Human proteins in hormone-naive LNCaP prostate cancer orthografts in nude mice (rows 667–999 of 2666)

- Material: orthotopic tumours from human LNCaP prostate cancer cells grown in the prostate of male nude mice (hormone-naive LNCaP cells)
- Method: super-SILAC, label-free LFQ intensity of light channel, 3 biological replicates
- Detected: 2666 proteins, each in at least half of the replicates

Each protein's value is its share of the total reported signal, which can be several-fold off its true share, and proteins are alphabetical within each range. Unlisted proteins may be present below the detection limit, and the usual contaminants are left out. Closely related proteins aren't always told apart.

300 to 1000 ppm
- ACOT9 (Acyl-coenzyme A thioesterase 9, mitochondrial) [Q9Y305]
- AK2 (Adenylate kinase 2, mitochondrial) [P54819]
- ALDH4A1 (Delta-1-pyrroline-5-carboxylate dehydrogenase, mitochondrial) [P30038]
- CALD1 (Caldesmon) [Q05682]
- CCAR1 (Cell division cycle and apoptosis regulator protein 1) [Q8IX12]
- CEBPZ (CCAAT/enhancer-binding protein zeta) [Q03701]
- CIRBP (Cold-inducible RNA-binding protein) [Q14011]
- DCTN2 (Dynactin subunit 2) [Q13561]
- DDX24 (ATP-dependent RNA helicase DDX24) [Q9GZR7]
- DECR2 (Peroxisomal 2,4-dienoyl-CoA reductase [(3E)-enoyl-CoA-producing]) [Q9NUI1]
- DIDO1 (Death-inducer obliterator 1) [Q9BTC0]
- EARS2 (Nondiscriminating glutamyl-tRNA synthetase EARS2, mitochondrial) [Q5JPH6]
- ERP29 (Endoplasmic reticulum resident protein 29) [P30040]
- GEMIN4 (Gem-associated protein 4) [P57678]
- HLTF (Helicase-like transcription factor) [Q14527]
- ISOC2 (Isochorismatase domain-containing protein 2) [Q96AB3]
- LYRM7 (Complex III assembly factor LYRM7) [Q5U5X0]
- MAP2K2 (Dual specificity mitogen-activated protein kinase kinase 2) [P36507]
- MRPL27 (Large ribosomal subunit protein bL27m) [Q9P0M9]
- NHP2 (H/ACA ribonucleoprotein complex subunit 2) [Q9NX24]
- PRCP (Lysosomal Pro-X carboxypeptidase) [P42785]
- TAF15 (TATA-binding protein-associated factor 2N) [Q92804]
- TBRG4 (FAST kinase domain-containing protein 4) [Q969Z0]

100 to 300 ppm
- ABAT (4-aminobutyrate aminotransferase, mitochondrial) [P80404]
- ABCC1 (Multidrug resistance-associated protein 1) [P33527]
- ABCF1 (ATP-binding cassette sub-family F member 1) [Q8NE71]
- ACADS (Short-chain specific acyl-CoA dehydrogenase, mitochondrial) [P16219]
- ACBD3 (Golgi resident protein GCP60) [Q9H3P7]
- ADNP (Activity-dependent neuroprotector homeobox protein) [Q9H2P0]
- AFG3L2 (Mitochondrial inner membrane m-AAA protease component AFG3L2) [Q9Y4W6]
- AGL (Glycogen debranching enzyme) [P35573]
- AK3 (GTP:AMP phosphotransferase AK3, mitochondrial) [Q9UIJ7]
- AKAP1 (A-kinase anchor protein 1, mitochondrial) [Q92667]
- AKAP9 (A-kinase anchor protein 9) [Q99996]
- ALDH16A1 (Aldehyde dehydrogenase family 16 member A1) [Q8IZ83]
- ALDH1A3 (Retinaldehyde dehydrogenase 3) [P47895]
- ALG1 (Chitobiosyldiphosphodolichol beta-mannosyltransferase) [Q9BT22]
- AP2A1 (AP-2 complex subunit alpha-1) [O95782]
- APOD (Apolipoprotein D) [P05090]
- APOOL (MICOS complex subunit MIC27) [Q6UXV4]
- ARFGEF3 (Brefeldin A-inhibited guanine nucleotide-exchange protein 3) [Q5TH69]
- ARMT1 (Damage-control phosphatase ARMT1) [Q9H993]
- ATP6AP1 (V-type proton ATPase subunit S1) [Q15904]
- B2M (Beta-2-microglobulin) [P61769]
- BAZ1B (Tyrosine-protein kinase BAZ1B) [Q9UIG0]
- BCAM (Basal cell adhesion molecule) [P50895]
- BCAP31 (B-cell receptor-associated protein 31) [P51572]
- BPNT1 (3'(2'),5'-bisphosphate nucleotidase 1) [O95861]
- BRAT1 (Integrator complex assembly factor BRAT1) [Q6PJG6]
- BROX (BRO1 domain-containing protein BROX) [Q5VW32]
- CAPNS1 (Calpain small subunit 1) [P04632]
- CARS2 (Probable cysteine--tRNA ligase, mitochondrial) [Q9HA77]
- CD276 (CD276 antigen) [Q5ZPR3]
- CD2AP (CD2-associated protein) [Q9Y5K6]
- CDCP1 (CUB domain-containing protein 1) [Q9H5V8]
- CDK4 (Cyclin-dependent kinase 4) [P11802]
- CIAO3 (Cytosolic iron-sulfur assembly component 3) [Q9H6Q4]
- CIAPIN1 (Anamorsin) [Q6FI81]
- CISD2 (CDGSH iron-sulfur domain-containing protein 2) [Q8N5K1]
- CLPB (Mitochondrial disaggregase) [Q9H078]
- CNP (2',3'-cyclic-nucleotide 3'-phosphodiesterase) [P09543]
- COA3 (Cytochrome c oxidase assembly factor 3 homolog, mitochondrial) [Q9Y2R0]
- COG5 (Conserved oligomeric Golgi complex subunit 5) [Q9UP83]
- COG7 (Conserved oligomeric Golgi complex subunit 7) [P83436]
- COPS6 (COP9 signalosome complex subunit 6) [Q7L5N1]
- CORO7 (Coronin-7) [P57737]
- CPOX (Oxygen-dependent coproporphyrinogen-III oxidase, mitochondrial) [P36551]
- CRAT (Carnitine O-acetyltransferase) [P43155]
- CTPS1 (CTP synthase 1) [P17812]
- CTSB (Cathepsin B) [P07858]
- CTSH (Pro-cathepsin H) [P09668]
- CUL2 (Cullin-2) [Q13617]
- CUL4B (Cullin-4B) [Q13620]
- CYP51A1 (Lanosterol 14-alpha demethylase) [Q16850]
- DDX42 (ATP-dependent RNA helicase DDX42) [Q86XP3]
- DDX56 (Probable ATP-dependent RNA helicase DDX56) [Q9NY93]
- DEGS1 (Sphingolipid delta(4)-desaturase DES1) [O15121]
- DHFR (Dihydrofolate reductase) [P00374]
- DHRS4 (Dehydrogenase/reductase SDR family member 4) [Q9BTZ2]
- DIABLO (Diablo IAP-binding mitochondrial protein) [Q9NR28]
- DNAAF5 (Dynein axonemal assembly factor 5) [Q86Y56]
- DNMT1 (DNA (cytosine-5)-methyltransferase 1) [P26358]
- DNPH1 (5-hydroxymethyl-dUMP N-hydrolase) [O43598]
- DNTTIP2 (Deoxynucleotidyltransferase terminal-interacting protein 2) [Q5QJE6]
- DPM1 (Dolichol-phosphate mannosyltransferase subunit 1) [O60762]
- DSTN (Destrin) [P60981]
- DYNC1LI1 (Cytoplasmic dynein 1 light intermediate chain 1) [Q9Y6G9]
- DYNC1LI2 (Cytoplasmic dynein 1 light intermediate chain 2) [O43237]
- EGFR (Epidermal growth factor receptor) [P00533]
- EIF2S1 (Eukaryotic translation initiation factor 2 subunit 1) [P05198]
- EIF4B (Eukaryotic translation initiation factor 4B) [P23588]
- EIF5B (Eukaryotic translation initiation factor 5B) [O60841]
- EIF6 (Eukaryotic translation initiation factor 6) [P56537]
- ELAC2 (Zinc phosphodiesterase ELAC protein 2) [Q9BQ52]
- ELMOD2 (ELMO domain-containing protein 2) [Q8IZ81]
- EMC2 (ER membrane protein complex subunit 2) [Q15006]
- EPCAM (Epithelial cell adhesion molecule) [P16422]
- EPS15 (Epidermal growth factor receptor substrate 15) [P42566]
- EPS8L2 (Epidermal growth factor receptor kinase substrate 8-like protein 2) [Q9H6S3]
- ERLIN2 (Erlin-2) [O94905]
- ERP44 (Endoplasmic reticulum resident protein 44) [Q9BS26]
- ESYT2 (Extended synaptotagmin-2) [A0FGR8]
- EXOSC10 (Exosome complex component 10) [Q01780]
- EZR (Ezrin) [P15311]
- F11R (Junctional adhesion molecule A) [Q9Y624]
- FAM114A2 (Protein FAM114A2) [Q9NRY5]
- FAM120A (Constitutive coactivator of PPAR-gamma-like protein 1) [Q9NZB2]
- FDFT1 (Squalene synthase) [P37268]
- FKBP11 (Peptidyl-prolyl cis-trans isomerase FKBP11) [Q9NYL4]
- FLAD1 (FAD synthase) [Q8NFF5]
- FUBP3 (Far upstream element-binding protein 3) [Q96I24]
- G3BP1 (Ras GTPase-activating protein-binding protein 1) [Q13283]
- GALK1 (Galactokinase) [P51570]
- GCC2 (GRIP and coiled-coil domain-containing protein 2) [Q8IWJ2]
- GFPT1 (Glutamine--fructose-6-phosphate aminotransferase [isomerizing] 1) [Q06210]
- GLB1 (Beta-galactosidase) [P16278]
- GLO1 (Lactoylglutathione lyase) [Q04760]
- GNG12 (Guanine nucleotide-binding protein G(I)/G(S)/G(O) subunit gamma-12) [Q9UBI6]
- GNS (N-acetylglucosamine-6-sulfatase) [P15586]
- GPD2 (Glycerol-3-phosphate dehydrogenase, mitochondrial) [P43304]
- GSPT1 (Eukaryotic peptide chain release factor GTP-binding subunit ERF3A) [P15170]
- GSTT1 (Glutathione S-transferase theta-1) [P30711]
- GSTT2B/GSTT2 (Glutathione S-transferase theta-2B) [P0CG30]
- HARS1 (Histidine--tRNA ligase, cytoplasmic) [P12081]
- HARS2 (Histidine--tRNA ligase, mitochondrial) [P49590]
- HEBP2 (Heme-binding protein 2) [Q9Y5Z4]
- HEXA (Beta-hexosaminidase subunit alpha) [P06865]
- HINT3 (Adenosine 5'-monophosphoramidase HINT3) [Q9NQE9]
- HK2 (Hexokinase-2) [P52789]
- HMGCL (Hydroxymethylglutaryl-CoA lyase, mitochondrial) [P35914]
- HNRNPH2 (Heterogeneous nuclear ribonucleoprotein H2) [P55795]
- HOOK1 (Protein Hook homolog 1) [Q9UJC3]
- HOOK2 (Protein Hook homolog 2) [Q96ED9]
- HSDL2 (Hydroxysteroid dehydrogenase-like protein 2) [Q6YN16]
- HSPA14 (Heat shock 70 kDa protein 14) [Q0VDF9]
- HSPA4 (Heat shock 70 kDa protein 4) [P34932]
- IDE (Insulin-degrading enzyme) [P14735]
- IDH3A (Isocitrate dehydrogenase [NAD] subunit alpha, mitochondrial) [P50213]
- IDH3B (Isocitrate dehydrogenase [NAD] subunit beta, mitochondrial) [O43837]
- IDI1 (Isopentenyl-diphosphate Delta-isomerase 1) [Q13907]
- ILF3 (Interleukin enhancer-binding factor 3) [Q12906]
- IPO9 (Importin-9) [Q96P70]
- IRGQ (Immunity-related GTPase family Q protein) [Q8WZA9]
- ITGB1 (Integrin beta-1) [P05556]
- JPT2 (Jupiter microtubule associated homolog 2) [Q9H910]
- KGD4 (Alpha-ketoglutarate dehydrogenase component 4) [P82909]
- LAMA5 (Laminin subunit alpha-5) [O15230]
- LAMB2 (Laminin subunit beta-2) [P55268]
- LANCL1 (Glutathione S-transferase LANCL1) [O43813]
- LARP7 (La-related protein 7) [Q4G0J3]
- LARS2 (Leucine--tRNA ligase, mitochondrial) [Q15031]
- LAS1L (Ribosomal biogenesis protein LAS1L) [Q9Y4W2]
- LIG3 (DNA ligase 3) [P49916]
- LIPA (Lysosomal acid lipase/cholesteryl ester hydrolase) [P38571]
- LPCAT3 (Lysophospholipid acyltransferase 5) [Q6P1A2]
- LRPAP1 (Alpha-2-macroglobulin receptor-associated protein) [P30533]
- LRRFIP1 (Leucine-rich repeat flightless-interacting protein 1) [Q32MZ4]
- LRSAM1 (E3 ubiquitin-protein ligase LRSAM1) [Q6UWE0]
- LSS (Lanosterol synthase) [P48449]
- MAGEA10 (Melanoma-associated antigen 10) [P43363]
- MANF (Mesencephalic astrocyte-derived neurotrophic factor) [P55145]
- MAPRE1 (Microtubule-associated protein RP/EB family member 1) [Q15691]
- MBOAT7 (Membrane-bound acylglycerophosphatidylinositol O-acyltransferase MBOAT7) [Q96N66]
- MCAT (Malonyl-CoA-acyl carrier protein transacylase, mitochondrial) [Q8IVS2]
- MCM7 (DNA replication licensing factor MCM7) [P33993]
- ME1 (NADP-dependent malic enzyme) [P48163]
- MLH1 (DNA mismatch repair protein Mlh1) [P40692]
- MMAA (Methylmalonic aciduria type A protein, mitochondrial) [Q8IVH4]
- MMS19 (MMS19 nucleotide excision repair protein homolog) [Q96T76]
- MOV10 (Helicase MOV-10) [Q9HCE1]
- MRE11 (Double-strand break repair protein MRE11) [P49959]
- MRPL13 (Large ribosomal subunit protein uL13m) [Q9BYD1]
- MRPL14 (Large ribosomal subunit protein uL14m) [Q6P1L8]
- MRPL24 (Large ribosomal subunit protein uL24m) [Q96A35]
- MRPL28 (Large ribosomal subunit protein bL28m) [Q13084]
- MRPS18B (Small ribosomal subunit protein mS40) [Q9Y676]
- MRPS2 (Small ribosomal subunit protein uS2m) [Q9Y399]
- MRPS23 (Small ribosomal subunit protein mS23) [Q9Y3D9]
- MRPS25 (Small ribosomal subunit protein mS25) [P82663]
- MRPS34 (Small ribosomal subunit protein mS34) [P82930]
- MRPS5 (Small ribosomal subunit protein uS5m) [P82675]
- MRPS9 (Small ribosomal subunit protein uS9m) [P82933]
- MTCH2 (Mitochondrial carrier homolog 2) [Q9Y6C9]
- MTHFD2 (Bifunctional methylenetetrahydrofolate dehydrogenase/cyclohydrolase, mitochondrial) [P13995]
- MTHFS (5-formyltetrahydrofolate cyclo-ligase) [P49914]
- NAAA (N-acylethanolamine-hydrolyzing acid amidase) [Q02083]
- NAGK (N-acetyl-D-glucosamine kinase) [Q9UJ70]
- NAPA (Alpha-soluble NSF attachment protein) [P54920]
- NCAPG (Condensin complex subunit 3) [Q9BPX3]
- NCBP1 (Nuclear cap-binding protein subunit 1) [Q09161]
- ND5 (NADH-ubiquinone oxidoreductase chain 5) [Q53ZV6]
- NDRG3 (Protein NDRG3) [Q9UGV2]
- NDUFA7 (NADH dehydrogenase [ubiquinone] 1 alpha subcomplex subunit 7) [O95182]
- NDUFV2 (NADH dehydrogenase [ubiquinone] flavoprotein 2, mitochondrial) [P19404]
- NHERF1 (Na(+)/H(+) exchange regulatory cofactor NHE-RF1) [O14745]
- NIF3L1 (NIF3-like protein 1) [Q9GZT8]
- NIFK (MKI67 FHA domain-interacting nucleolar phosphoprotein) [Q9BYG3]
- NME3 (Nucleoside diphosphate kinase 3) [Q13232]
- NMRAL1 (NmrA-like family domain-containing protein 1) [Q9HBL8]
- NRDC (Nardilysin) [O43847]
- NSF (Vesicle-fusing ATPase) [P46459]
- NUBP1 (Cytosolic Fe-S cluster assembly factor NUBP1) [P53384]
- NUBP2 (Cytosolic Fe-S cluster assembly factor NUBP2) [Q9Y5Y2]
- NUCB1 (Nucleobindin-1) [Q02818]
- NUP188 (Nucleoporin NUP188) [Q5SRE5]
- NUP88 (Nuclear pore complex protein Nup88) [Q99567]
- NXF1 (Nuclear RNA export factor 1) [Q9UBU9]
- OSBP (Oxysterol-binding protein 1) [P22059]
- OSGEP (tRNA N6-adenosine threonylcarbamoyltransferase) [Q9NPF4]
- OVCA2 (Esterase OVCA2) [Q8WZ82]
- OXA1L (Mitochondrial inner membrane protein OXA1L) [Q15070]
- PBK (Lymphokine-activated killer T-cell-originated protein kinase) [Q96KB5]
- PCCB (Propionyl-CoA carboxylase beta chain, mitochondrial) [P05166]
- PDF (Peptide deformylase, mitochondrial) [Q9HBH1]
- PDHA1 (Pyruvate dehydrogenase E1 component subunit alpha, somatic form, mitochondrial) [P08559]
- PDHB (Pyruvate dehydrogenase E1 component subunit beta, mitochondrial) [P11177]
- PDHX (Pyruvate dehydrogenase protein X component, mitochondrial) [O00330]
- PELP1 (Proline-, glutamic acid- and leucine-rich protein 1) [Q8IZL8]
- PFKL (ATP-dependent 6-phosphofructokinase, liver type) [P17858]
- PFKM (ATP-dependent 6-phosphofructokinase, muscle type) [P08237]
- PGLS (6-phosphogluconolactonase) [O95336]
- PGP (Glycerol-3-phosphate phosphatase) [A6NDG6]
- PHF10 (PHD finger protein 10) [Q8WUB8]
- PLAA (Phospholipase A-2-activating protein) [Q9Y263]
- PLBD2 (Putative phospholipase B-like 2) [Q8NHP8]
- PLOD3 (Multifunctional procollagen lysine hydroxylase and glycosyltransferase LH3) [O60568]
- PLXNB2 (Plexin-B2) [O15031]
- PMPCB (Mitochondrial-processing peptidase subunit beta) [O75439]
- PMS1 (PMS1 protein homolog 1) [P54277]
- PPCS (Phosphopantothenate--cysteine ligase) [Q9HAB8]
- PPM1G (Protein phosphatase 1G) [O15355]
- PPP1R12A (Protein phosphatase 1 regulatory subunit 12A) [O14974]
- PREP (Prolyl endopeptidase) [P48147]
- PRRC1 (Protein PRRC1) [Q96M27]
- PSMA7 (Proteasome subunit alpha type-7) [O14818]
- PSMB1 (Proteasome subunit beta type-1) [P20618]
- PSMB3 (Proteasome subunit beta type-3) [P49720]
- PSMB5 (Proteasome subunit beta type-5) [P28074]
- PSMD1 (26S proteasome non-ATPase regulatory subunit 1) [Q99460]
- PSMD2 (26S proteasome non-ATPase regulatory subunit 2) [Q13200]
- PSMD5 (26S proteasome non-ATPase regulatory subunit 5) [Q16401]
- PTRH2 (Peptidyl-tRNA hydrolase 2, mitochondrial) [Q9Y3E5]
- PUS7 (Pseudouridylate synthase 7 homolog) [Q96PZ0]
- QDPR (Dihydropteridine reductase) [P09417]
- RAB3GAP2 (Rab3 GTPase-activating protein non-catalytic subunit) [Q9H2M9]
- RAD50 (DNA repair protein RAD50) [Q92878]
- RANBP3 (Ran-binding protein 3) [Q9H6Z4]
- RANBP6 (Ran-binding protein 6) [O60518]
- RARS1 (Arginine--tRNA ligase, cytoplasmic) [P54136]
- RBM12B (RNA-binding protein 12B) [Q8IXT5]
- RBM28 (RNA-binding protein 28) [Q9NW13]
- RCN2 (Reticulocalbin-2) [Q14257]
- RFC2 (Replication factor C subunit 2) [P35250]
- RFC3 (Replication factor C subunit 3) [P40938]
- RFC4 (Replication factor C subunit 4) [P35249]
- RHPN2 (Rhophilin-2) [Q8IUC4]
- RNASET2 (Ribonuclease T2) [O00584]
- RPP30 (Ribonuclease P protein subunit p30) [P78346]
- RRBP1 (Ribosome-binding protein 1) [Q9P2E9]
- RRP1 (Ribosomal RNA processing protein 1 homolog A) [P56182]
- RRP9 (U3 small nucleolar RNA-interacting protein 2) [O43818]
- RTRAF (RNA transcription, translation and transport factor protein) [Q9Y224]
- SAFB (Scaffold attachment factor B1) [Q15424]
- SAMM50 (Sorting and assembly machinery component 50 homolog) [Q9Y512]
- SARS2 (Serine--tRNA ligase, mitochondrial) [Q9NP81]
- SCCPDH (Saccharopine dehydrogenase-like oxidoreductase) [Q8NBX0]
- SCO1 (Protein SCO1 homolog, mitochondrial) [O75880]
- SCPEP1 (Retinoid-inducible serine carboxypeptidase) [Q9HB40]
- SCYL1 (N-terminal kinase-like protein) [Q96KG9]
- SDF4 (45 kDa calcium-binding protein) [Q9BRK5]
- SEC63 (Translocation protein SEC63 homolog) [Q9UGP8]
- SET (Protein SET) [Q01105]
- SF3B2 (Splicing factor 3B subunit 2) [Q13435]
- SGPL1 (Sphingosine-1-phosphate lyase 1) [O95470]
- SGSH (N-sulphoglucosamine sulphohydrolase) [P51688]
- SH3GL1 (Endophilin-A2) [Q99961]
- SHPK (Sedoheptulokinase) [Q9UHJ6]
- SHTN1 (Shootin-1) [A0MZ66]
- SKIC3 (Superkiller complex protein 3) [Q6PGP7]
- SLC12A2 (Solute carrier family 12 member 2) [P55011]
- SLC27A2 (Long-chain fatty acid transport protein 2) [O14975]
- SLC3A2 (Amino acid transporter heavy chain SLC3A2) [P08195]
- SMC2 (Structural maintenance of chromosomes protein 2) [O95347]
- SMPDL3B (Acid sphingomyelinase-like phosphodiesterase 3b) [Q92485]
- SNX5 (Sorting nexin-5) [Q9Y5X3]
- SPCS2 (Signal peptidase complex subunit 2) [Q15005]
- SPTLC1 (Serine palmitoyltransferase 1) [O15269]
- SRP68 (Signal recognition particle subunit SRP68) [Q9UHB9]
- STAT1 (Signal transducer and activator of transcription 1-alpha/beta) [P42224]
- STAU1 (Double-stranded RNA-binding protein Staufen homolog 1) [O95793]
- STRAP (Serine-threonine kinase receptor-associated protein) [Q9Y3F4]
- STX5 (Syntaxin-5) [Q13190]
- SUGP2 (SURP and G-patch domain-containing protein 2) [Q8IX01]
- SUPT5H (Transcription elongation factor SPT5) [O00267]
- SYAP1 (Synapse-associated protein 1) [Q96A49]
- TACO1 (Translational activator of cytochrome c oxidase 1) [Q9BSH4]
- TBCA (Tubulin-specific chaperone A) [O75347]
- TBCB (Tubulin-folding cofactor B) [Q99426]
- TBL2 (Transducin beta-like protein 2) [Q9Y4P3]
- TCAF1 (TRPM8 channel-associated factor 1) [Q9Y4C2]
- TCP1 (T-complex protein 1 subunit alpha) [P17987]
- TEX10 (Testis-expressed protein 10) [Q9NXF1]
- TFAM (Transcription factor A, mitochondrial) [Q00059]
- TFG (Protein TFG) [Q92734]
- THNSL1 (Threonine synthase-like 1) [Q8IYQ7]
- THUMPD1 (THUMP domain-containing protein 1) [Q9NXG2]
- THUMPD3 (tRNA (guanine(6)-N(2))-methyltransferase THUMP3) [Q9BV44]
- THYN1 (Thymocyte nuclear protein 1) [Q9P016]
- TIGAR (Fructose-2,6-bisphosphatase TIGAR) [Q9NQ88]
- TKFC (Triokinase/FMN cyclase) [Q3LXA3]
- TMEM214 (Transmembrane protein 214) [Q6NUQ4]
- TMPRSS2 (Transmembrane protease serine 2) [O15393]
- TOMM34 (Mitochondrial import receptor subunit TOM34) [Q15785]
- TP53BP1 (TP53-binding protein 1) [Q12888]
- TRIM4 (E3 ubiquitin-protein ligase TRIM4) [Q9C037]
- TRIP11 (Thyroid receptor-interacting protein 11) [Q15643]
- TRIP13 (Pachytene checkpoint protein 2 homolog) [Q15645]
- TRMT112 (Multifunctional methyltransferase subunit TRM112-like protein) [Q9UI30]
- TRUB1 (Pseudouridylate synthase TRUB1) [Q8WWH5]
- TSNAX (Translin-associated protein X) [Q99598]
- UBA2 (SUMO-activating enzyme subunit 2) [Q9UBT2]
- UBA5 (Ubiquitin-like modifier-activating enzyme 5) [Q9GZZ9]
- UBR4 (E3 ubiquitin-protein ligase UBR4) [Q5T4S7]
- UBXN6 (UBX domain-containing protein 6) [Q9BZV1]
- USP14 (Ubiquitin carboxyl-terminal hydrolase 14) [P54578]
- UTP20 (Small subunit processome component 20 homolog) [O75691]
- VPS4B (Vacuolar protein sorting-associated protein 4B) [O75351]
- WARS2 (Tryptophan--tRNA ligase, mitochondrial) [Q9UGM6]
- WDR3 (WD repeat-containing protein 3) [Q9UNX4]
- WDR36 (WD repeat-containing protein 36) [Q8NI36]
- YLPM1 (YLP motif-containing protein 1) [P49750]
- ZMPSTE24 (CAAX prenyl protease 1 homolog) [O75844]
- ZW10 (Centromere/kinetochore protein zw10 homolog) [O43264]